ZEAMMB73_Zm00001d037873 Elongation factor 1-alpha, Zea mays

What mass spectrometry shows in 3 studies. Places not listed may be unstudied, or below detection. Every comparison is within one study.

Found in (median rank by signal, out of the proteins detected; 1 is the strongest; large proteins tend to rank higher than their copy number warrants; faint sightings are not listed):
  embryo: rank 26 of 1700 (1 study)
  callus: rank 55 of 1400 (1 study)

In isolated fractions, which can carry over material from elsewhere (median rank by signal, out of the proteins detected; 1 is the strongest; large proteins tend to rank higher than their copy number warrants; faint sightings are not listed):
  root, soluble fraction: rank 3 of 1100 (1 study)
  leaf, depleted of abundant proteins: rank 9 of 2100 (1 study)